Title: OJ1118_G09.115, Eukaryotic translation initiation factor 5A in Oryza sativa

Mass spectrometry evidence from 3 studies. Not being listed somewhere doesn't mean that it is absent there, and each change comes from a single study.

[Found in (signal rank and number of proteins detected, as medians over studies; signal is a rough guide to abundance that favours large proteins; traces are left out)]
cultured cells | rank 740 of 1900 (1 study)
seed | rank 2100 of 6000 (1 study)
leaf | rank 3400 of 7700 (2 studies, 2600 to 4300)